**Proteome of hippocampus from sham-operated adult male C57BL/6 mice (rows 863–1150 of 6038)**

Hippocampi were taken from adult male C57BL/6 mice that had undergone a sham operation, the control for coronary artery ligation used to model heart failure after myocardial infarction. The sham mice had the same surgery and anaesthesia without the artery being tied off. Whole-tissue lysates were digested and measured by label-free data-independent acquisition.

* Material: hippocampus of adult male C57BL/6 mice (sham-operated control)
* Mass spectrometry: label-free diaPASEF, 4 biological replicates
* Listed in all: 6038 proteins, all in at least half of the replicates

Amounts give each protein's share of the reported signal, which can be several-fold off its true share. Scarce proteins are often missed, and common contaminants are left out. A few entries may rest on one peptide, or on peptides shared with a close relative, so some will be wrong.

863. Pacs1, Phosphofurin acidic cluster sorting protein 1 [0.022%]
864. Rpl10, Large ribosomal subunit protein uL16 [0.022%]
865. Calb1, Calbindin [0.022%]
866. Psma3, Proteasome subunit alpha type-3 [0.022%]
867. Acly, ATP-citrate synthase [0.022%]
868. Hmgb1, High mobility group protein B1 [0.022%]
869. Sacm1l, Phosphatidylinositol-3-phosphatase SAC1 [0.022%]
870. Psma7, Proteasome subunit alpha type-7 [0.022%]
871. Tf, Serotransferrin [0.022%]
872. Cds2, Phosphatidate cytidylyltransferase 2 [0.022%]
873. Gk, Glycerol kinase [0.022%]
874. Lingo1, Leucine-rich repeat and immunoglobulin-like domain-containing nogo receptor-interacting protein 1 [0.022%]
875. Grm2, Metabotropic glutamate receptor 2 [0.022%]
876. Cst3, Cystatin-C [0.022%]
877. Psmd13, 26S proteasome non-ATPase regulatory subunit 13 [0.022%]
878. Bsn, Protein bassoon [0.022%]
879. Tppp3, Tubulin polymerization-promoting protein family member 3 [0.022%]
880. Eea1, Early endosome antigen 1 [0.022%]
881. Pgp, Glycerol-3-phosphate phosphatase [0.022%]
882. Apoa1, Apolipoprotein A-I [0.022%]
883. Ncam2, Neural cell adhesion molecule 2 [0.021%]
884. Gng3, Guanine nucleotide-binding protein G(I)/G(S)/G(O) subunit gamma-3 [0.021%]
885. Map1lc3a, Microtubule-associated protein 1 light chain 3 alpha [0.021%]
886. Rpl8, Large ribosomal subunit protein uL2 [0.021%]
887. Sod2, Superoxide dismutase [Mn], mitochondrial [0.021%]
888. Itpka, Inositol-trisphosphate 3-kinase A [0.021%]
889. Etfa, Electron transfer flavoprotein subunit alpha, mitochondrial [0.021%]
890. Wbp2, WW domain-binding protein 2 [0.021%]
891. Hnrnpul2, Heterogeneous nuclear ribonucleoprotein U-like protein 2 [0.021%]
892. Pex11b, Peroxisomal membrane protein 11B [0.021%]
893. Eef1b, Elongation factor 1-beta [0.021%]
894. Ranbp1, Ran-specific GTPase-activating protein [0.021%]
895. Pak3, Serine/threonine-protein kinase PAK 3 [0.021%]
896. Ppm1a, Protein phosphatase 1A [0.021%]
897. Rnpc3, RNA-binding region-containing protein 3 [0.021%]
898. Ddx3x, ATP-dependent RNA helicase DDX3X [0.021%]
899. Sin3b, Paired amphipathic helix protein Sin3b [0.021%]
900. Echs1, Enoyl-CoA hydratase, mitochondrial [0.021%]
901. Acot1, Acyl-coenzyme A thioesterase 1 [0.021%]
902. Dars1, Aspartate--tRNA ligase, cytoplasmic [0.021%]
903. Them4, Acyl-coenzyme A thioesterase THEM4 [0.021%]
904. Ncl, Nucleolin [0.021%]
905. Cacna2d1, Voltage-dependent calcium channel subunit alpha-2/delta-1 [0.021%]
906. Alcam, CD166 antigen [0.021%]
907. Gnaz, Guanine nucleotide-binding protein G(z) subunit alpha [0.021%]
908. Hnrnpab, Heterogeneous nuclear ribonucleoprotein A/B [0.021%]
909. Spr, Sepiapterin reductase [0.021%]
910. Gdap1l1, Ganglioside-induced differentiation-associated protein 1-like 1 [0.021%]
911. Gsk3b, Glycogen synthase kinase-3 beta [0.021%]
912. Iqsec2, IQ motif and SEC7 domain-containing protein 2 [0.021%]
913. Tst, Thiosulfate sulfurtransferase [0.021%]
914. Dctn3, Dynactin subunit 3 [0.021%]
915. Acsbg1, Long-chain-fatty-acid--CoA ligase ACSBG1 [0.021%]
916. Tceal5, Transcription elongation factor A protein-like 5 [0.02%]
917. Pclo, Protein piccolo [0.02%]
918. Ak4, Adenylate kinase 4, mitochondrial [0.02%]
919. Srsf4, Serine/arginine-rich splicing factor 4 [0.02%]
920. Rpl18, Large ribosomal subunit protein eL18 [0.02%]
921. Pdia6, Protein disulfide-isomerase A6 [0.02%]
922. Cyb5r3, NADH-cytochrome b5 reductase 3 [0.02%]
923. Ddb1, DNA damage-binding protein 1 [0.02%]
924. Mpp2, MAGUK p55 subfamily member 2 [0.02%]
925. Wasf1, Actin-binding protein WASF1 [0.02%]
926. Kpnb1, Importin subunit beta-1 [0.02%]
927. Mapre2, Microtubule-associated protein RP/EB family member 2 [0.02%]
928. Ahcyl1, S-adenosylhomocysteine hydrolase-like protein 1 [0.02%]
929. Slc12a1, Solute carrier family 12 member 1 [0.02%, detected in 3 of 4]
930. Jam3, Junctional adhesion molecule C [0.02%]
931. Ap1b1, AP-1 complex subunit beta-1 [0.02%]
932. Ndufb9, NADH dehydrogenase [ubiquinone] 1 beta subcomplex subunit 9 [0.02%]
933. Rtn3, Reticulon-3 [0.02%]
934. Sphkap, A-kinase anchor protein SPHKAP [0.02%]
935. Psmb1, Proteasome subunit beta type-1 [0.02%]
936. Tuba8, Tubulin alpha-8 chain [0.02%]
937. Bpnt1, 3'(2'),5'-bisphosphate nucleotidase 1 [0.02%]
938. Pnpo, Pyridoxine-5'-phosphate oxidase [0.02%]
939. Atl1, Atlastin-1 [0.02%]
940. Slc8a1, Sodium/calcium exchanger 1 [0.02%]
941. Tubal3, Tubulin alpha chain-like 3 [0.02%]
942. Ap3d1, AP-3 complex subunit delta-1 [0.019%]
943. Ctnna2, Catenin alpha-2 [0.019%]
944. Cenpv, Centromere protein V [0.019%]
945. Gls2, Glutaminase liver isoform, mitochondrial [0.019%]
946. Cpe, Carboxypeptidase E [0.019%]
947. Aars1, Alanine--tRNA ligase, cytoplasmic [0.019%]
948. Rps8, Small ribosomal subunit protein eS8 [0.019%]
949. Rpl11, Large ribosomal subunit protein uL5 [0.019%]
950. Git1, ARF GTPase-activating protein GIT1 [0.019%]
951. Ppp2r5e, Serine/threonine-protein phosphatase 2A 56 kDa regulatory subunit epsilon isoform [0.019%]
952. L1cam, Neural cell adhesion molecule L1 [0.019%]
953. Scn2b, Sodium channel regulatory subunit beta-2 [0.019%]
954. Pllp, Plasmolipin [0.019%]
955. Ppm1h, Protein phosphatase 1H [0.019%]
956. Gabra1, Gamma-aminobutyric acid receptor subunit alpha-1 [0.019%]
957. Prag1, Inactive tyrosine-protein kinase PRAG1 [0.019%]
958. Nap1l1, Nucleosome assembly protein 1-like 1 [0.019%]
959. Fasn, Fatty acid synthase [0.019%]
960. Selenbp1, Methanethiol oxidase [0.019%]
961. Camk1d, Calcium/calmodulin-dependent protein kinase type 1D [0.019%]
962. Arfgap1, ADP-ribosylation factor GTPase-activating protein 1 [0.019%]
963. Fan1, Fanconi-associated nuclease 1 [0.019%]
964. Gart, Trifunctional purine biosynthetic protein adenosine-3 [0.019%]
965. Ermn, Ermin [0.019%]
966. Coro1c, Coronin-1C [0.019%]
967. Psap, Prosaposin [0.019%]
968. Psmc5, 26S proteasome regulatory subunit 8 [0.019%]
969. Cox7a2, Cytochrome c oxidase subunit 7A2, mitochondrial [0.019%]
970. Itsn2, Intersectin-2 [0.019%]
971. Myg1, MYG1 exonuclease [0.019%]
972. Myl9, Myosin regulatory light polypeptide 9 [0.019%]
973. Rps28, Small ribosomal subunit protein eS28 [0.019%]
974. Rpl7, Large ribosomal subunit protein uL30 [0.019%]
975. Tsn, Translin [0.019%]
976. Cttn, Src substrate cortactin [0.019%]
977. Actn1, Alpha-actinin-1 [0.019%]
978. Faah, Fatty-acid amide hydrolase 1 [0.019%]
979. Trappc3, Trafficking protein particle complex subunit 3 [0.019%]
980. Snrpe, Small nuclear ribonucleoprotein E [0.019%]
981. Stx12, Syntaxin-12 [0.019%]
982. Zkscan1, Zinc finger protein with KRAB and SCAN domains 1 [0.019%]
983. Ogt, UDP-N-acetylglucosamine--peptide N-acetylglucosaminyltransferase 110 kDa subunit [0.019%]
984. Slc30a3, Probable proton-coupled zinc antiporter SLC30A3 [0.019%]
985. Rpl27, Large ribosomal subunit protein eL27 [0.019%]
986. Ctsb, Cathepsin B [0.019%]
987. H1-0, Histone H1.0 [0.019%]
988. Ddost, Dolichyl-diphosphooligosaccharide--protein glycosyltransferase 48 kDa subunit [0.019%]
989. Fth1, Ferritin heavy chain [0.018%]
990. Rasal1, RasGAP-activating-like protein 1 [0.018%]
991. Tbcb, Tubulin-folding cofactor B [0.018%]
992. Iqsec1, IQ motif and SEC7 domain-containing protein 1 [0.018%]
993. Cops4, COP9 signalosome complex subunit 4 [0.018%]
994. Ddx39b, Spliceosome RNA helicase Ddx39b [0.018%]
995. Pa2g4, Proliferation-associated protein 2G4 [0.018%]
996. Nckipsd, NCK-interacting protein with SH3 domain [0.018%]
997. Sccpdh, Saccharopine dehydrogenase-like oxidoreductase [0.018%]
998. Stxbp5, Syntaxin-binding protein 5 [0.018%]
999. Prkcsh, Glucosidase 2 subunit beta [0.018%]
1000. Cd81, CD81 antigen [0.018%]
1001. Syncrip, Heterogeneous nuclear ribonucleoprotein Q [0.018%]
1002. Adh5, Alcohol dehydrogenase class-3 [0.018%]
1003. Hepacam, Hepatic and glial cell adhesion molecule [0.018%]
1004. Dbnl, Drebrin-like protein [0.018%]
1005. Decr1, 2,4-dienoyl-CoA reductase [(3E)-enoyl-CoA-producing], mitochondrial [0.018%]
1006. Nudc, Nuclear migration protein nudC [0.018%]
1007. Crk, Adapter molecule crk [0.018%]
1008. Grb2, Growth factor receptor-bound protein 2 [0.018%]
1009. Cryab, Alpha-crystallin B chain [0.018%]
1010. Cacng8, Voltage-dependent calcium channel gamma-8 subunit [0.018%]
1011. Eif3f, Eukaryotic translation initiation factor 3 subunit F [0.018%]
1012. Blmh, Bleomycin hydrolase [0.018%]
1013. Abi2, Abl interactor 2 [0.018%]
1014. Ak5, Adenylate kinase isoenzyme 5 [0.018%]
1015. Agk, Acylglycerol kinase, mitochondrial [0.018%]
1016. Pip4k2c, Phosphatidylinositol 5-phosphate 4-kinase type-2 gamma [0.018%]
1017. Rps20, Small ribosomal subunit protein uS10 [0.018%]
1018. Atp4a, Potassium-transporting ATPase alpha chain 1 [0.018%]
1019. Kif5c, Kinesin heavy chain isoform 5C [0.018%]
1020. Agap3, Arf-GAP with GTPase, ANK repeat and PH domain-containing protein 3 [0.018%]
1021. Kif3a, Kinesin-like protein KIF3A [0.018%]
1022. G3bp2, Ras GTPase-activating protein-binding protein 2 [0.018%]
1023. Adgrb2, Adhesion G protein-coupled receptor B2 [0.018%]
1024. Prkar2b, cAMP-dependent protein kinase type II-beta regulatory subunit [0.018%]
1025. Abr, Active breakpoint cluster region-related protein [0.018%]
1026. Gtf2f2, General transcription factor IIF subunit 2 [0.017%]
1027. Ubqln2, Ubiquilin-2 [0.017%]
1028. Septin6, Septin-6 [0.017%]
1029. Abca4, Retinal-specific phospholipid-transporting ATPase ABCA4 [0.017%]
1030. Rgs6, Regulator of G-protein signaling 6 [0.017%]
1031. Cct7, T-complex protein 1 subunit eta [0.017%]
1032. Psmd4, 26S proteasome non-ATPase regulatory subunit 4 [0.017%]
1033. Rps12, Small ribosomal subunit protein eS12 [0.017%]
1034. Acox1, Peroxisomal acyl-coenzyme A oxidase 1 [0.017%]
1035. Dnm3, Dynamin-3 [0.017%]
1036. Dlg1, Disks large homolog 1 [0.017%]
1037. Slc6a17, Sodium-dependent neutral amino acid transporter SLC6A17 [0.017%]
1038. Mapk9, Mitogen-activated protein kinase 9 [0.017%]
1039. Cap1, Adenylyl cyclase-associated protein 1 [0.017%]
1040. Nceh1, Neutral cholesterol ester hydrolase 1 [0.017%]
1041. Map1s, Microtubule-associated protein 1S [0.017%]
1042. Dnaja1, DnaJ homolog subfamily A member 1 [0.017%]
1043. Csnk2a1, Casein kinase II subunit alpha [0.017%]
1044. Arf6, ADP-ribosylation factor 6 [0.017%]
1045. Mtch1, Mitochondrial carrier homolog 1 [0.017%]
1046. Olfm1, Noelin [0.017%]
1047. Stxbp3, Syntaxin-binding protein 3 [0.017%]
1048. Ap1g1, AP-1 complex subunit gamma-1 [0.017%]
1049. Rpl15, Large ribosomal subunit protein eL15 [0.017%]
1050. Pmm1, Phosphomannomutase 1 [0.017%]
1051. Banf1, Barrier-to-autointegration factor [0.017%]
1052. Sfpq, Splicing factor, proline- and glutamine-rich [0.017%]
1053. Dlg2, Disks large homolog 2 [0.017%]
1054. Tpt1, Translationally-controlled tumor protein [0.017%]
1055. Rheb, GTP-binding protein Rheb [0.017%]
1056. Naca, Nascent polypeptide-associated complex subunit alpha, muscle-specific form [0.017%]
1057. Vcan, Versican core protein [0.017%]
1058. Mgst3, Glutathione S-transferase 3, mitochondrial [0.017%]
1059. Cops3, COP9 signalosome complex subunit 3 [0.017%]
1060. Erlin2, Erlin-2 [0.017%]
1061. Yars1, Tyrosine--tRNA ligase, cytoplasmic [0.017%]
1062. Hadha, Trifunctional enzyme subunit alpha, mitochondrial [0.017%]
1063. Gna15, Guanine nucleotide-binding protein subunit alpha-15 [0.017%]
1064. Usp9x, Ubiquitin carboxyl-terminal hydrolase 9X [0.017%]
1065. Prrc2b, Protein PRRC2B [0.017%]
1066. Ddx5, Probable ATP-dependent RNA helicase DDX5 [0.017%]
1067. Ddx1, ATP-dependent RNA helicase DDX1 [0.017%]
1068. Smdt1, Essential MCU regulator, mitochondrial [0.017%]
1069. Vps26b, Vacuolar protein sorting-associated protein 26B [0.017%]
1070. Asah1, Acid ceramidase [0.017%]
1071. Rpn2, Dolichyl-diphosphooligosaccharide--protein glycosyltransferase subunit 2 [0.017%]
1072. Erc2, ERC protein 2 [0.017%]
1073. Mecp2, Methyl-CpG-binding protein 2 [0.017%]
1074. Fkbp2, Peptidyl-prolyl cis-trans isomerase FKBP2 [0.017%]
1075. Gpr158, Metabotropic glycine receptor [0.017%]
1076. Atp6v1g1, V-type proton ATPase subunit G 1 [0.017%]
1077. Rpl26, Large ribosomal subunit protein uL24 [0.017%]
1078. Wars1, Tryptophan--tRNA ligase, cytoplasmic [0.016%]
1079. Ensa, Alpha-endosulfine [0.016%]
1080. Txnl1, Thioredoxin-like protein 1 [0.016%]
1081. Bphl, Serine hydrolase BPHL [0.016%]
1082. Rpl38, Large ribosomal subunit protein eL38 [0.016%]
1083. Rpl17, Large ribosomal subunit protein uL22 [0.016%]
1084. Pitpnb, Phosphatidylinositol transfer protein beta isoform [0.016%]
1085. Naxd, ATP-dependent (S)-NAD(P)H-hydrate dehydratase [0.016%]
1086. Rhot1, Mitochondrial Rho GTPase 1 [0.016%]
1087. Snrpd3, Small nuclear ribonucleoprotein Sm D3 [0.016%]
1088. Plxna1, Plexin-A1 [0.016%]
1089. Cdc42bpb, Serine/threonine-protein kinase MRCK beta [0.016%]
1090. Tmem35a, Novel acetylcholine receptor chaperone [0.016%]
1091. Shank3, SH3 and multiple ankyrin repeat domains protein 3 [0.016%]
1092. Srsf2, Serine/arginine-rich splicing factor 2 [0.016%]
1093. Rpl36, Large ribosomal subunit protein eL36 [0.016%]
1094. Mtnd1, NADH-ubiquinone oxidoreductase chain 1 [0.016%]
1095. Gabbr2, Gamma-aminobutyric acid type B receptor subunit 2 [0.016%]
1096. Ndrg4, Protein NDRG4 [0.016%]
1097. Snrpb, Small nuclear ribonucleoprotein-associated protein B [0.016%]
1098. Purb, Transcriptional regulator protein Pur-beta [0.016%]
1099. Madd, MAP kinase-activating death domain protein [0.016%]
1100. Myh9, Myosin-9 [0.016%]
1101. Ap1m1, AP-1 complex subunit mu-1 [0.016%]
1102. Gse1, Genetic suppressor element 1 [0.016%]
1103. Ndufa1, NADH dehydrogenase [ubiquinone] 1 alpha subcomplex subunit 1 [0.016%]
1104. Snx12, Sorting nexin-12 [0.016%]
1105. Rpl3, Large ribosomal subunit protein uL3 [0.016%]
1106. Gars1, Glycine--tRNA ligase [0.016%]
1107. Atxn2, Ataxin-2 [0.016%]
1108. Cystm1, Cysteine-rich and transmembrane domain-containing protein 1 [0.016%]
1109. Arhgef2, Rho guanine nucleotide exchange factor 2 [0.016%]
1110. Mink1, Misshapen-like kinase 1 [0.016%]
1111. Ryr1, Ryanodine receptor 1 [0.016%]
1112. Sbf1, Myotubularin-related protein 5 [0.016%]
1113. Vps13c, Intermembrane lipid transfer protein VPS13C [0.016%]
1114. Eif4b, Eukaryotic translation initiation factor 4B [0.016%]
1115. Ehd1, EH domain-containing protein 1 [0.016%]
1116. Erh, Enhancer of rudimentary homolog [0.016%]
1117. Npm1, Nucleophosmin [0.016%]
1118. Map3k19, Mitogen-activated protein kinase kinase kinase 19 [0.016%]
1119. Cyth2, Cytohesin-2 [0.016%]
1120. Ociad2, OCIA domain-containing protein 2 [0.016%]
1121. Glrx3, Glutaredoxin-3 [0.016%]
1122. Sfxn1, Sideroflexin-1 [0.016%]
1123. Pdk3, [Pyruvate dehydrogenase (acetyl-transferring)] kinase isozyme 3, mitochondrial [0.016%]
1124. Mtnd4, NADH-ubiquinone oxidoreductase chain 4 [0.016%]
1125. Etfdh, Electron transfer flavoprotein-ubiquinone oxidoreductase, mitochondrial [0.016%]
1126. Ttc7b, Tetratricopeptide repeat protein 7B [0.016%]
1127. Map2k4, Dual specificity mitogen-activated protein kinase kinase 4 [0.016%]
1128. Prkcq, Protein kinase C theta type [0.016%]
1129. Rad23b, UV excision repair protein RAD23 homolog B [0.016%]
1130. Psmb2, Proteasome subunit beta type-2 [0.016%]
1131. Ykt6, Synaptobrevin homolog YKT6 [0.016%]
1132. Tspan7, Tetraspanin-7 [0.016%]
1133. Gpd1l, Glycerol-3-phosphate dehydrogenase 1-like protein [0.016%]
1134. Rpl10a, Large ribosomal subunit protein uL1 [0.016%]
1135. Kalrn, Kalirin [0.016%]
1136. Prmt1, Protein arginine N-methyltransferase 1 [0.016%]
1137. Spen, Msx2-interacting protein [0.016%]
1138. Flrt1, Leucine-rich repeat transmembrane protein FLRT1 [0.015%]
1139. Shank2, SH3 and multiple ankyrin repeat domains protein 2 [0.015%]
1140. Ireb2, Iron-responsive element-binding protein 2 [0.015%]
1141. Ndufa5, NADH dehydrogenase [ubiquinone] 1 alpha subcomplex subunit 5 [0.015%]
1142. Me1, NADP-dependent malic enzyme [0.015%]
1143. Ube2i, SUMO-conjugating enzyme UBC9 [0.015%]
1144. Gng7, Guanine nucleotide-binding protein G(I)/G(S)/G(O) subunit gamma-7 [0.015%]
1145. Mre11, Double-strand break repair protein MRE11 [0.015%]
1146. Ctnnb1, Catenin beta-1 [0.015%]
1147. Lta4h, Leukotriene A-4 hydrolase [0.015%]
1148. Dynll1, Dynein light chain 1, cytoplasmic [0.015%]
1149. Ndufs5, NADH dehydrogenase [ubiquinone] iron-sulfur protein 5 [0.015%]
1150. Sugt1, Protein SGT1 homolog [0.015%]